CAPN6 – Calpain-6 in Homo sapiens [Q9Y6Q1]

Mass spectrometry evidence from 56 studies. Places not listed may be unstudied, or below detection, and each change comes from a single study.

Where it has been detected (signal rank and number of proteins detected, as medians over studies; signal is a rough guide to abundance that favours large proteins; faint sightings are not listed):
placental villi (Homo sapiens with Zika virus) — #120 of 3200 (1 study)
placental villi — #120 of 3200 (1 study)
placenta — #260 of 2000 (2 studies, 190 to 340)
chorionic villi — #250 of 1100 (2 studies, 120 to 380)
SK-N-BE(2) cells — #1100 of 7600 (1 study)
placenta barrier model — #1100 of 7000 (1 study)
2-cell embryo — #1600 of 6100 (1 study)
H4 neuroglioma cells — #1200 of 3500 (1 study)
Calu-3 cells (Homo sapiens with Severe acute respiratory syndrome coronavirus 2) — #2200 of 7400 (1 study)
Calu-3 cells — #2200 of 7400 (1 study)
midbrain organoids — #2100 of 6300 (1 study)
colon organoids — #2400 of 7500 (1 study)
uterine fluid — #1400 of 2400 (1 study)
germinal vesicle oocytes — #2300 of 6000 (1 study)
blastocyst — #2300 of 5800 (1 study)
colorectal cancer organoids — #2400 of 6200 (1 study)
trophoblast stem cells — #2400 of 5200 (2 studies, 2300 to 2500)
OVCAR-3 cells — #3000 of 7300 (1 study)
NLF cells — #2100 of 3600 (1 study)
A431/CCKBR cells — #2100 of 3500 (1 study)
pancreas — #3000 of 6200 (1 study)
ovarian tumor — #3000 of 6400 (1 study)
transplanted colon organoids — #2900 of 4700 (1 study)
A1847 cells — #2900 of 4400 (1 study)
iPSC-derived midbrain dopaminergic neurons — #3600 of 6800 (2 studies, 3300 to 3900)
embryonic stem cells — #3800 of 6900 (3 studies, 2900 to 4700)
embryoid bodies — #4900 of 9500 (1 study)
OV231 cells — #4300 of 7200 (1 study)
induced pluripotent stem cells — #4400 of 7800 (6 studies, 3400 to 5400)
tumor — #4000 of 6200 (1 study)
dermal fibroblasts — #3900 of 5700 (1 study)
skin tumor — #4200 of 6500 (1 study)
lentoid bodies — #5300 of 8700 (1 study)
foreskin fibroblasts — #5600 of 9000 (1 study)
SH-SY5Y cells — #6100 of 9400 (1 study)

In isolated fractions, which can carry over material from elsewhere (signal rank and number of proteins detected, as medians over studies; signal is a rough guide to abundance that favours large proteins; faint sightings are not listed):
rhabdomyosarcoma cells, membranes — #190 of 4500 (1 study)
placenta, extracellular matrix — #110 of 1100 (1 study)
NLF cells, plasma membrane — #320 of 4300 (1 study)

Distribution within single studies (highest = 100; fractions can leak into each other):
embryoid bodies 100, embryonic stem cells 30, foreskin fibroblasts 25

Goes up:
extracellular vesicles isolated from human amniotic fluid; term vs second trimester gestation: 3.5x (n=6)
embryoid bodies differentiated from human HS980 embryonic stem cells vs human HS980 embryonic stem cells; embryoid body differentiation vs undifferentiated stem cells: 3.3x (n=3)
human HCCLM3 hepatocellular carcinoma cells; TGFB1 (10 ng/mL, 48 h) vs untreated: 2.4x (n=3)
human induced pluripotent stem cells 201B7 vs human dermal fibroblasts HDF1388 in culture; iPSC 201B7 vs parental dermal fibroblasts: quantified only in iPSC (n=3)
human induced pluripotent stem cells differentiated into keratinocytes in culture; day 17 of differentiation vs day 0: 2.4x (n=5)
human Ff-I01 iPSCs differentiated into hepatocyte-like cells in 2D culture; day 4 of differentiation vs day 0 iPSCs: 6.7x (n=2)
human Ff-I01 iPSCs differentiated into hepatocyte-like cells in 2D culture; day 7 of differentiation vs day 0 iPSCs: 15x (n=3)
human Ff-I01 iPSCs differentiated into hepatocyte-like cells in 2D culture; day 9 of differentiation vs day 0 iPSCs: 20x (n=3)
human Ff-I01 iPSCs differentiated into hepatocyte-like cells in 2D culture; day 11 of differentiation vs day 0 iPSCs: 48x (n=3); this study has 3 more such comparisons
human MDA-MB-231 triple-negative breast cancer cells; cisplatin-resistant vs cisplatin-sensitive: 1.8x (n=3)
human MDA-MB-231 triple-negative breast cancer cells; cisplatin-resistant vs cisplatin-sensitive: 2x (n=3)
human MM.1S multiple myeloma cells; YKL-06-102 (24 h) vs DMSO: 1.7x (n=2)
human OE33 oesophageal adenocarcinoma cells; radioresistant OE33R vs parental radiosensitive OE33P: quantified only in radioresistant (n=4)
human pluripotent stem cells differentiating into cerebral organoids; 1 day vs 0 min of differentiation: 1.4x (n=4)
human U251 glioblastoma cells under continuous temozolomide treatment; temozolomide for 13 days vs untreated: 1.7x (n=5)

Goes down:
surgically resected breast tissue from patients with triple-negative breast cancer; triple-negative breast tumor vs matched adjacent non-tumor tissue: 2.9x (n=9)
differentiated epithelial cells of human colon organoids grown in vitro vs stem cells of human colon organoids grown in vitro; differentiated cells vs stem cells: 4x (n=3)
10-week cortical organoids differentiated from human induced pluripotent stem cells vs human induced pluripotent stem cells (UCLiOO017-A-1 line); cortical organoids (IDMA medium) vs undifferentiated iPSCs: quantified only in iPSC (n=3)
embryoid bodies differentiated from human hi12 iPSCs vs human hi12 induced pluripotent stem cells; embryoid bodies vs iPSCs: 2.3x (n=3)
embryoid bodies differentiated from human H9 embryonic stem cells vs human H9 embryonic stem cells; embryoid body differentiation vs undifferentiated stem cells: 1.3x (n=3)
human hiPSC-derived Ngn2-induced neurons vs human hiPSCs; Ngn2-induced neurons (18 days) vs hiPSCs: 13x (n=2)
H9 human embryonic stem cells differentiating into induced neurons by NGN2 induction; day 2 vs day 0 of neuronal differentiation: 2x (n=2)
H9 human embryonic stem cells differentiating into induced neurons by NGN2 induction; day 4 vs day 0 of neuronal differentiation: 13x (n=2)
H9 human embryonic stem cells differentiating into induced neurons by NGN2 induction; day 6 vs day 0 of neuronal differentiation: 20x (n=2)
H9 human embryonic stem cells differentiating into induced neurons by NGN2 induction; day 8 vs day 0 of neuronal differentiation: 13x (n=2); this study has 2 more such comparisons
human iPSC-derived microglia-like cells; 1000 nM PTN vs untreated: 1.7x (n=4)
pancreatic cells differentiated in vitro from human embryonic stem cell line HUES8; day 59 duct-like organoids vs day 13 pancreatic progenitors: 1.4x (n=3)
conditioned medium of term human placental explants; SiO2 nanoparticles (25 µg/mL, 48 h) vs untreated: quantified only in untreated (n=4)
conditioned medium of term human placental explants; TiO2 nanoparticles (25 µg/mL, 48 h) vs untreated: quantified only in untreated (n=4)
trophoblast organoids derived from human trophoblast stem cells; BAP1 overexpression vs control: 2.1x (n=3)
human U251 glioblastoma cells under continuous temozolomide treatment; temozolomide for 3 days vs untreated: 1.5x (n=5)
human U251 glioblastoma cells under continuous temozolomide treatment; temozolomide for 6 days vs untreated: quantified only in Day 0 (n=5)

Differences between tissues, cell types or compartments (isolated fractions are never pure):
Homo sapiens; foreskin fibroblasts vs H9 embryonic stem cells: 1.5x lower (n=3)